## U6 snRNA-associated Sm-like protein LSm1 (LSm1), Drosophila melanogaster [Q9W2K2]

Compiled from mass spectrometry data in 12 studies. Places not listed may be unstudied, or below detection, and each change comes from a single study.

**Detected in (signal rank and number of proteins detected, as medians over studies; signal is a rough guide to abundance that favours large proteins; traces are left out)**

S2 cells (Drosophila melanogaster with Cricket paralysis virus)  no. 800 of 1400 (1 study)
S2 cells  no. 850 of 1400 (1 study)
S2R+ cells  no. 1700 of 4200 (1 study)
larva  no. 2700 of 5100 (2 studies, 2200 to 3100)
prepupa  no. 3100 of 6900 (1 study)
head  no. 3100 of 4600 (2 studies, 2500 to 3700)
testis  no. 3600 of 5700 (1 study)

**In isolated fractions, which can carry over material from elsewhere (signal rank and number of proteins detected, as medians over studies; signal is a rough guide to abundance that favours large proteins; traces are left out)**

L2-4 cells, soluble nuclear extract  no. 780 of 3800 (1 study)
L2-4 cells, membranes  no. 810 of 3900 (1 study)
L2-4 cells, chromatin  no. 810 of 3400 (1 study)
L2-4 cells, cytoplasm  no. 840 of 3300 (1 study)
embryo, nucleus  no. 1000 of 3600 (1 study)

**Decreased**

P. entomophila infection (6 h) vs uninfected [dissected guts of adult male Drosophila melanogaster]: 1.8× (n=5)
P. entomophila infection (16 h) vs uninfected [dissected guts of adult male Drosophila melanogaster]: 1.8× (n=5)
P. entomophila infection (16 h) vs uninfected [dissected guts of adult female Drosophila melanogaster]: 2.3× (n=5)
Fl(2)d knockdown vs lacZ control knockdown [Drosophila S2R+ cells]: 2.2× (n=4)
Acetobacter recolonization vs germ-free [whole Drosophila melanogaster flies]: 1.6× (n=3)

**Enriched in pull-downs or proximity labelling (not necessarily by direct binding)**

UV crosslinked vs non-crosslinked [oligo-dT polyA+ RNA pull-downs from Drosophila S2 cells]: 110× (n=3)